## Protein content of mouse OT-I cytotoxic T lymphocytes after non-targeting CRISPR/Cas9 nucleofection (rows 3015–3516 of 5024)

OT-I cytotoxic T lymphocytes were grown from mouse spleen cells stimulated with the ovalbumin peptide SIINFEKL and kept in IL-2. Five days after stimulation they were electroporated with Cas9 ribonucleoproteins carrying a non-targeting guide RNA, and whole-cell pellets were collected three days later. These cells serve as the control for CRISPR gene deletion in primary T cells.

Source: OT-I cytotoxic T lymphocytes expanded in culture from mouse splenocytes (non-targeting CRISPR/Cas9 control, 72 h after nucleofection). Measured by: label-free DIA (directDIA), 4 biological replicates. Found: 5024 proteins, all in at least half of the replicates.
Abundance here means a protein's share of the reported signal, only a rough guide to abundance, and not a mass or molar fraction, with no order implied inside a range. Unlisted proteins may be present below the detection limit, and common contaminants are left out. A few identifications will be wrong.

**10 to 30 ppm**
Actr10; Adar; Afg3l1; Akr1c13; Akr1e2; Akr7a2; Aldh3a2; Amfr; Ankrd13a; Ap2s1; Apoo; Arhgap18; Arhgap9; Arln; Arrb1; Asah1; Ascc3; Aspscr1; Atp6v1d; Atp6v1g1; Atp8b4; Babam1; Bcl2l13; Bmp2k; Brat1; Brox; Btf3l4.
Bub1b; Card11; Carnmt1; Ccdc50; Ccdc86; Ccnk; Cd82; Cdc34; Cdk12; Cdk5; Cep250; Chlsn; Chmp1a; Chmp7; Chp1; Clpb; Clybl; Cmtm7; Cnot11; Cog5; Cog6; Commd2; Comtd1; Cox15; Dcaf7; Dctpp1; Dcun1d1.
Ddrgk1; Dennd4a; Dennd4c; Derl1; Dip2b; Dnajc15; Dpy30; Dr1; Dus3l; Dvl2; Ecsit; Egln1; Eif1b; Eif4a2; Eif4e3; Elovl5; Emc4; Emilin2; Endog; Epsti1; Faah; Fam3c; Fancd2; Fdx1; Fhl3; Fto; Fxn.
Fxyd5; Galk2; Gatd1; Ggh; Gmpr2; Golga2; Golga5; Golm1; Golt1b; Gopc; Gpaa1; Gpatch4; Gpsm3; Gsdmd; Gstt2; Gtf3c1; Haus6; Hdac3; Heatr5b; Hectd3; Hexim1; Hikeshi; Hint2; Hook3; Hsd17b7; Htt; Iah1.
Iap; Ifrd2; Inpp1; Ints2; Ints5; Ints6; Itch; Jak3; Jmjd6; Kyat3; Lactb2; Lancl1; Lancl2; Lbh; Ldb1; Lonp2; Mapkapk2; Mboat7; Mcrip1; Med23; Mettl13; Mfap1a/Mfap1b; Mfsd10; Mgat2; Micos13; Mier1; Mindy3.
Mipep; Mon2; Mpst; Mrpl14; Mrpl17; Mrpl18; Mrpl2; Mrpl24; Mrpl44; Mrps17; Mrps28; Mrps35; Mrps7; Mtx2; Myo5a; Naa20; Naa35; Nbn; Nck1; Ndufa6; Ndufab1; Ndufaf2; Ndufb7; Ndufs6; Nedd9; Nefh; Nelfe.
Nfatc2ip; Nfkbib; Niban1; Nol8; Npc1; Nsun5; Ntpcr; Nudt16; Nudt2; Nudt3; Nudt4; Nufip1; Osbpl5; Paip1; Parp2; Pcca; Pdxdc1; Pdxp; Pelo; Pex19; Phc3; Pigu; Pik3r4; Polr2d; Polr2i; Prkar2b; Prmt7.
Prpf38b; Psmb5; Psme3ip1; Psmg4; Ptgr3; Ptpn9; Pus10; Qrich1; Rab3gap2; Rab9a; Rad18; Rad51; Raf1; Rars2; Rasa2; Rel; Rheb; Rhot2; Ring1; Rnaset2a/Rnaset2b; Rngtt; Rock2; Rpap1; Rps6kb1; Rsf1; Sars2; Sec62.
Sel1l; Selenoi; Serf2; Sh3glb2; Sik3; Sirt2; Slc12a7; Slc25a10; Slc25a20; Smarcad1; Smarcd3; Smg1; Snip1; Soat1; Sorl1; Spout1; Sra1; Stam2; Stambp; Stx12; Stx7; Stx8; Stxbp5; Sumf2; Supt4h1a/Supt4h1b; Syap1; Szrd1.
Taco1; Tapbpl; Tarbp1; Tax1bp1; Tbc1d13; Thyn1; Timm8a1; Tkfc; Tle3; Tm9sf1; Tmem11; Tmem126a; Tmem165; Tnfrsf18; Tpd52; Trafd1; Trappc1; Trappc11; Trappc8; Trim16; Txnrd2; Uap1l1; Uba5; Uba7; Ube2g1; Ube2v2; Ube3c.
Ubqln4; Ubxn4; Ufsp2; Ugdh; Utp11; Vps35l; Washc2; Wdr48; Wdr89; Wtap; Yif1b; Ythdc2; Zc3h13; Zfand6; Zwilch; Zwint; Zzef1.

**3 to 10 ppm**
Abcd1; Abt1; Acadsb; Acap2; Acbd6; Acsf3; Acyp1; Ado; Aebp2.
Agpat1; Ahsa2; Aim2; Anapc7; Arfgef2; Arglu1; Arhgap27; Atad5; Atg7.
Bag2; Bag5; Baz2a; Bcl10; Bcl7c; Bcr; Bid; Bles03; Bod1l.
Bptf; Cbr4; Ccdc12; Ccdc6; Ccdc9; Ccz1; Cd2ap; Cdc26; Cdca3.
Cdca7l; Cdk5rap3; Chd7; Chmp1b1; Ciao2b; Clk3; Cnot8; Cobll1; Cog4.
Cog7; Commd10; Cox7a2; Cox7c; Crebbp; Ctnna1; Custos; Cyria; Dap.
Dbr1; Dgkz; Dglucy; Dhrs13; Dhx33; Dipk2a; Dnajc17; Dnajc21; Dok1.
DSCC1; Dtd1; Ecd; Ehmt1; Ehmt2; Eif4enif1; Ell; Enah; Entpd1.
Espl1; Etnk1; Evi2b; Exoc5; Exoc6; Faim; Fcf1; Flot1; Galnt2.
Gcdh; Gemin2; Gga3; Ggct; Git1; Gmeb1; Gprin3; Gys1; Haus1.
Hdhd5; Helz2; Hjurp; Igf2bp3; Ikbkg; Ints14; Ints8; Irag2; Isoc2a.
Junb; Kctd5; Lamtor3; Lgals9; Llph; Lpp; Lrrc14; Lrrc57; Lsm7.
Lta; Manba; Mcm3ap; Med27; Mien1; Mkln1; Mob2; Mrfap1; Mrpl10.
Mrpl22; Mrps11; Myd88; Naa16; Naa30; Ndufb1; Nol12; Nudt9; Nxn.
Odr4; Otulin; P4ha2; Parg; Parl; Pask; Patl1; Pccb; Pcf11.
Pdpk1; Phax; Plbd2; Polr1d; Polr1f; Ppfia1; Ppp2r5e; Ppp3r1; Prkca.
Prpf18; Ptpn22; Qtrt1; Rabgap1; Rabif; Ranbp10; Rap2c; Rapgef6; Rcor1.
Rftn1; Rfx1; Riok2; Rtf2; Samd9l; Sap130; Sap30bp; Scarb2; Sdr39u1.
Selenok; Sema4a; Sfr1; Sh2d3c; Sirt7; Slc25a22; Slc30a7; Slc35b2; Slirp.
Snrnp27; Ssbp3; Strip1; Suox; Svil; Synj2bp; Synrg; Taf9; Tamm41.
Tep1; Tex30; Timm17a; Timm17b; Tmem97; Tnfaip8; Trac; Trappc5; Trmt10c.
Trmt61a; Trp53i11; Tssc4; Tubgcp3; Uap1; Ubac2; Ube2a; Ube2e1; Ube2g2.
Ube2j1; Ube2r2; Ubl7; Upf2; Utp23; Vma12; Vps26c; Vps33b; Vps37b.
Vps51; Washc4; Washc5; Xpo6; Zc3h7b; Zdhhc20; Znf326; Znf598.